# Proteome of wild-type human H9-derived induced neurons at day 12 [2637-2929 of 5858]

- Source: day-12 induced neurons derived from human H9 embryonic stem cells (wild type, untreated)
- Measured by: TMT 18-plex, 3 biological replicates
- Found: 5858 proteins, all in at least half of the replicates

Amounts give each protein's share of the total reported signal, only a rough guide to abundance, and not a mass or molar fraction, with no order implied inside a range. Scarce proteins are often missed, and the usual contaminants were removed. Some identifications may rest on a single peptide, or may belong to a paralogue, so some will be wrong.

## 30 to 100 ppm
Symbol,Protein name
ABCF3,ATP-binding cassette sub-family F member 3
ACADS,"Short-chain specific acyl-CoA dehydrogenase, mitochondrial"
ACSL1,Long-chain-fatty-acid--CoA ligase 1
ACTB,"Actin, cytoplasmic 1"
ADARB1,Double-stranded RNA-specific editase 1
ADRM1,Proteasomal ubiquitin receptor ADRM1
ADSS2,Adenylosuccinate synthetase isozyme 2
AFF4,AF4/FMR2 family member 4
AFG2A,ATPase family gene 2 protein homolog A
AHNAK2,Protein AHNAK2
AKR1C1,Aldo-keto reductase family 1 member C1
ALMS1,Centrosome-associated protein ALMS1
ANO10,Anoctamin-10
ARHGAP1,Rho GTPase-activating protein 1
ARMC6,Armadillo repeat-containing protein 6
ARMC8,Armadillo repeat-containing protein 8
ARMT1,Damage-control phosphatase ARMT1
ATP11C,Phospholipid-transporting ATPase IG
ATP6V1G2,V-type proton ATPase subunit G 2
AUTS2,Autism susceptibility gene 2 protein
BAX,Apoptosis regulator BAX
BCKDHA,"2-oxoisovalerate dehydrogenase subunit alpha, mitochondrial"
BCKDK,Branched-chain alpha-ketoacid dehydrogenase kinase
BCL2L13,Bcl-2-like protein 13
BMP1,Bone morphogenetic protein 1
BROX,BRO1 domain-containing protein BROX
BTN2A1,Butyrophilin subfamily 2 member A1
C19orf53,Leydig cell tumor 10 kDa protein homolog
C5orf22,UPF0489 protein C5orf22
C9orf78,Splicing factor C9orf78
CALCOCO2,Calcium-binding and coiled-coil domain-containing protein 2
CAMK1D,Calcium/calmodulin-dependent protein kinase type 1D
CAP2,Adenylyl cyclase-associated protein 2
CASP6,Caspase-6
CBLL1,E3 ubiquitin-protein ligase Hakai
CCNL1,Cyclin-L1
CCNY,Cyclin-Y
CD2BP2,CD2 antigen cytoplasmic tail-binding protein 2
CDC42EP4,Cdc42 effector protein 4
CELF2,E9PC62_HUMAN CUGBP Elav-like family member 2
CELF3,CUGBP Elav-like family member 3
CEP112,Centrosomal protein of 112 kDa
CIAO2B,Cytosolic iron-sulfur assembly component 2B
CLPB,Mitochondrial disaggregase
CMC1,COX assembly mitochondrial protein homolog
CMPK1,UMP-CMP kinase
COIL,Coilin
CORO1A,Coronin-1A
COX6C,Cytochrome c oxidase subunit 6C
CREB1,Cyclic AMP-responsive element-binding protein 1
CSTF2T,Cleavage stimulation factor subunit 2 tau variant
CTIF,CBP80/20-dependent translation initiation factor
CYB5A,Cytochrome b5
CYB5R4,Cytochrome b5 reductase 4
DCXR,L-xylulose reductase
DHFR,Dihydrofolate reductase
DHPS,Deoxyhypusine synthase
DIP2B,Disco-interacting protein 2 homolog B
DLGAP4,Disks large-associated protein 4
DNAJC10,DnaJ homolog subfamily C member 10
DPP7,Dipeptidyl peptidase 2
DRG1,Developmentally-regulated GTP-binding protein 1
DRG2,Developmentally-regulated GTP-binding protein 2
DTD1,D-aminoacyl-tRNA deacylase 1
DUS1L,tRNA-dihydrouridine(16/17) synthase [NAD(P)(+)]-like
ECH1,"Delta(3,5)-Delta(2,4)-dienoyl-CoA isomerase, mitochondrial"
EEF1E1,Eukaryotic translation elongation factor 1 epsilon-1
EHD3,EH domain-containing protein 3
EIF2B2,Translation initiation factor eIF2B subunit beta
ELMO2,Engulfment and cell motility protein 2
EMC3,ER membrane protein complex subunit 3
EPB41L5,Band 4.1-like protein 5
EPM2AIP1,EPM2A-interacting protein 1
ERAP1,Endoplasmic reticulum aminopeptidase 1
EXOSC2,Exosome complex component RRP4
EXOSC3,Exosome complex component RRP40
EXTL3,Exostosin-like 3
FAM76B,Protein FAM76B
FGD6,"FYVE, RhoGEF and PH domain-containing protein 6"
FHIP2A,FHF complex subunit HOOK interacting protein 2A
FMN2,Formin-2
FNTA,Protein farnesyltransferase/geranylgeranyltransferase type-1 subunit alpha
FOXK2,Forkhead box protein K2
FTH1,Ferritin heavy chain
FYTTD1,UAP56-interacting factor
GATM,"Glycine amidinotransferase, mitochondrial"
GCDH,"Glutaryl-CoA dehydrogenase, mitochondrial"
GLUL,Glutamine synthetase
GNB2,Guanine nucleotide-binding protein G(I)/G(S)/G(T) subunit beta-2
GOLGA5,Golgin subfamily A member 5
GPT2,Alanine aminotransferase 2
GPX4,Phospholipid hydroperoxide glutathione peroxidase GPX4
GSTZ1,Maleylacetoacetate isomerase
GTPBP4,GTP-binding protein 4
H6PD,GDH/6PGL endoplasmic bifunctional protein
HAT1,Histone acetyltransferase type B catalytic subunit
HECW2,E3 ubiquitin-protein ligase HECW2
HERC1,Probable E3 ubiquitin-protein ligase HERC1
HIC2,Hypermethylated in cancer 2 protein
HMGN2,Non-histone chromosomal protein HMG-17
HSD17B12,Very-long-chain 3-oxoacyl-CoA reductase
HSDL2,Hydroxysteroid dehydrogenase-like protein 2
HSPG2,Basement membrane-specific heparan sulfate proteoglycan core protein
IFT27,Intraflagellar transport protein 27 homolog
INTS3,Integrator complex subunit 3
INTS7,Integrator complex subunit 7
IRX2,Iroquois-class homeodomain protein IRX-2
ITCH,E3 ubiquitin-protein ligase Itchy homolog
ITPR2,"Inositol 1,4,5-trisphosphate-gated calcium channel ITPR2"
KDM1B,Lysine-specific histone demethylase 2
KIF15,Kinesin-like protein KIF15
KLHL11,Kelch-like protein 11
LACTB,"Serine beta-lactamase-like protein LACTB, mitochondrial"
LANCL1,Glutathione S-transferase LANCL1
LARP4B,La-related protein 4B
LEO1,RNA polymerase-associated protein LEO1
LHPP,Phospholysine phosphohistidine inorganic pyrophosphate phosphatase
LIN28A,Protein lin-28 homolog A
LIN7A,Protein lin-7 homolog A
LONP2,"Lon protease homolog 2, peroxisomal"
LPIN1,Phosphatidate phosphatase LPIN1
LRP1,Prolow-density lipoprotein receptor-related protein 1
LRWD1,Leucine-rich repeat and WD repeat-containing protein 1
LSAMP,Limbic system-associated membrane protein
LSM1,U6 snRNA-associated Sm-like protein LSm1
LYPLAL1,Lysophospholipase-like protein 1
LYSMD1,LysM and putative peptidoglycan-binding domain-containing protein 1
MAGED4,Melanoma-associated antigen D4
MAP1LC3B2,Microtubule-associated protein 1 light chain 3 beta 2
MAPDA,N6-Methyl-AMP deaminase
MCMBP,Mini-chromosome maintenance complex-binding protein
MCUR1,Mitochondrial calcium uniporter regulator 1
MEAK7,MTOR-associated protein MEAK7
MECP2,Methyl-CpG-binding protein 2
METTL13,eEF1A lysine and N-terminal methyltransferase
MFGE8,Lactadherin
MINPP1,Multiple inositol polyphosphate phosphatase 1
MIPEP,Mitochondrial intermediate peptidase
MIS12,Protein MIS12 homolog
MORC3,MORC family CW-type zinc finger protein 3
MPDZ,Multiple PDZ domain protein
MRPS10,Small ribosomal subunit protein uS10m
MRPS28,Small ribosomal subunit protein bS1m
MRPS9,Small ribosomal subunit protein uS9m
MSL1,Male-specific lethal 1 homolog
MSL2,E3 ubiquitin-protein ligase MSL2
MT-CO2,Cytochrome c oxidase subunit 2
MTHFD2,"Bifunctional methylenetetrahydrofolate dehydrogenase/cyclohydrolase, mitochondrial"
MTIF2,"Translation initiation factor IF-2, mitochondrial"
MTMR1,Phosphatidylinositol-3-phosphate phosphatase MTMR1
NACA,Nascent polypeptide-associated complex subunit alpha
NCBP3,Nuclear cap-binding protein subunit 3
NCDN,Neurochondrin
NCOA1,Nuclear receptor coactivator 1
NDEL1,Nuclear distribution protein nudE-like 1
NDRG1,Protein NDRG1
NDUFA7,NADH dehydrogenase [ubiquinone] 1 alpha subcomplex subunit 7
NDUFA8,NADH dehydrogenase [ubiquinone] 1 alpha subcomplex subunit 8
NDUFA9,"NADH dehydrogenase [ubiquinone] 1 alpha subcomplex subunit 9, mitochondrial"
NDUFC2,NADH dehydrogenase [ubiquinone] 1 subunit C2
NELFE,Negative elongation factor E
NFS1,Cysteine desulfurase
NLN,"Neurolysin, mitochondrial"
NOP9,Nucleolar protein 9
NSMCE3,Non-structural maintenance of chromosomes element 3 homolog
NT5C,"5'(3')-deoxyribonucleotidase, cytosolic type"
NT5C2,Cytosolic purine 5'-nucleotidase
NT5DC3,5'-nucleotidase domain-containing protein 3
NUDCD1,NudC domain-containing protein 1
NUMB,Protein numb homolog
NUMBL,Numb-like protein
ORC6,Origin recognition complex subunit 6
OSBPL1A,Oxysterol-binding protein-related protein 1
PATL1,Protein PAT1 homolog 1
PBX3,Pre-B-cell leukemia transcription factor 3
PCNP,PEST proteolytic signal-containing nuclear protein
PET100,"Protein PET100 homolog, mitochondrial"
PGGT1B,Geranylgeranyl transferase type-1 subunit beta
PHAX,Phosphorylated adapter RNA export protein
PIK3C2B,Phosphatidylinositol 4-phosphate 3-kinase C2 domain-containing subunit beta
PIK3R4,Phosphoinositide 3-kinase regulatory subunit 4
PIKFYVE,1-phosphatidylinositol 3-phosphate 5-kinase
PIP4K2B,Phosphatidylinositol 5-phosphate 4-kinase type-2 beta
PKDCC,Extracellular tyrosine-protein kinase PKDCC
PLEKHM3,Pleckstrin homology domain-containing family M member 3
PMM1,Phosphomannomutase 1
POLR2D,DNA-directed RNA polymerase II subunit RPB4
PPP1R21,Protein phosphatase 1 regulatory subunit 21
PPP1R9A,Neurabin-1
PRCC,Proline-rich protein PRCC
PREPL,Prolyl endopeptidase-like
PRKAG1,5'-AMP-activated protein kinase subunit gamma-1
PRPH,Peripherin
PRR12,Proline-rich protein 12
PSMC4,26S proteasome regulatory subunit 6B
PTMA,Prothymosin alpha
PTPN21,Tyrosine-protein phosphatase non-receptor type 21
PTPN9,Tyrosine-protein phosphatase non-receptor type 9
PXDN,Peroxidasin homolog
RAB18,Ras-related protein Rab-18
RAB4A,Ras-related protein Rab-4A
RABGGTA,Geranylgeranyl transferase type-2 subunit alpha
RALGDS,Ral guanine nucleotide dissociation stimulator
RARS2,"Probable arginine--tRNA ligase, mitochondrial"
RBBP4,Histone-binding protein RBBP4
RBFOX2,RNA binding protein fox-1 homolog 2
RBM15,RNA-binding protein 15
RBM45,RNA-binding protein 45
RBM5,RNA-binding protein 5
RFC4,Replication factor C subunit 4
RFTN1,Raftlin
RNF213,E3 ubiquitin-protein ligase RNF213
RNPC3,RNA-binding region-containing protein 3
RPL17,Large ribosomal subunit protein uL22
RPL22,Large ribosomal subunit protein eL22
RPL34,Large ribosomal subunit protein eL34
RPLP0,Large ribosomal subunit protein uL10
RPS28,Small ribosomal subunit protein eS28
RPTOR,Regulatory-associated protein of mTOR
RRP8,Ribosomal RNA-processing protein 8
RRS1,Ribosome biogenesis regulatory protein homolog
RUNDC3A,RUN domain-containing protein 3A
SAMHD1,Deoxynucleoside triphosphate triphosphohydrolase SAMHD1
SCAF8,SR-related and CTD-associated factor 8
SEC24D,Protein transport protein Sec24D
SEMA6A,Semaphorin-6A
SH3BP4,SH3 domain-binding protein 4
SLC25A10,Mitochondrial dicarboxylate carrier
SLC2A1,"Solute carrier family 2, facilitated glucose transporter member 1"
SLC4A7,Sodium bicarbonate cotransporter 3
SMG7,Nonsense-mediated mRNA decay factor SMG7
SNAP91,Clathrin coat assembly protein AP180
SNF8,Vacuolar-sorting protein SNF8
SNRNP27,U4/U6.U5 small nuclear ribonucleoprotein 27 kDa protein
SNX5,Sorting nexin-5
SORBS1,Sorbin and SH3 domain-containing protein 1
SORD,Sorbitol dehydrogenase
SPAG7,Sperm-associated antigen 7
SRBD1,S1 RNA-binding domain-containing protein 1
SREK1,Splicing regulatory glutamine/lysine-rich protein 1
SRM,Spermidine synthase
SRPX,Sushi repeat-containing protein SRPX
SRR,Serine racemase
SRSF3,Serine/arginine-rich splicing factor 3
STAG1,Cohesin subunit SA-1
STARD7,"StAR-related lipid transfer protein 7, mitochondrial"
STRIP1,Striatin-interacting protein 1
STX18,Syntaxin-18
STX5,Syntaxin-5
SUSD2,Sushi domain-containing protein 2
SYN1,Synapsin-1
SYT7,Synaptotagmin-7
TAF6L,TAF6-like RNA polymerase II p300/CBP-associated factor-associated factor 65 kDa subunit 6L
TAF7,Transcription initiation factor TFIID subunit 7
TANC2,Protein TANC2
TARS3,"Threonine--tRNA ligase 2, cytoplasmic"
TASOR,Protein TASOR
TATDN1,Deoxyribonuclease TATDN1
TAX1BP1,Tax1-binding protein 1
TBC1D9B,TBC1 domain family member 9B
TCF12,Transcription factor 12
TDRKH,Tudor and KH domain-containing protein
TERF2,Telomeric repeat-binding factor 2
TES,Testin
TFG,Protein TFG
THSD7B,Thrombospondin type-1 domain-containing protein 7B
TIGAR,"Fructose-2,6-bisphosphatase TIGAR"
TLE1,Transducin-like enhancer protein 1
TLL2,Tolloid-like protein 2
TMEM167A,Protein kish-A
TMEM189,G3V2F7_HUMAN HCG2044781
TMEM70,"Transmembrane protein 70, mitochondrial"
TOM1L2,TOM1-like protein 2
TOMM40,Mitochondrial import receptor subunit TOM40 homolog
TPX2,Targeting protein for Xklp2
TRAK1,Trafficking kinesin-binding protein 1
TRHDE,Thyrotropin-releasing hormone-degrading ectoenzyme
TTF2,Transcription termination factor 2
TUBGCP3,Gamma-tubulin complex component 3
TUT7,Terminal uridylyltransferase 7
UQCRFS1,"Cytochrome b-c1 complex subunit Rieske, mitochondrial"
VGF,Neurosecretory protein VGF
VPS26A,Vacuolar protein sorting-associated protein 26A
VPS35L,VPS35 endosomal protein-sorting factor-like
WASF2,Actin-binding protein WASF2
WDR26,WD repeat-containing protein 26
WDR3,WD repeat-containing protein 3
WDR46,WD repeat-containing protein 46
WDR91,WD repeat-containing protein 91
XIAP,E3 ubiquitin-protein ligase XIAP
ZC2HC1A,Zinc finger C2HC domain-containing protein 1A
ZFP64,Zinc finger protein 64
ZNF207,BUB3-interacting and GLEBS motif-containing protein ZNF207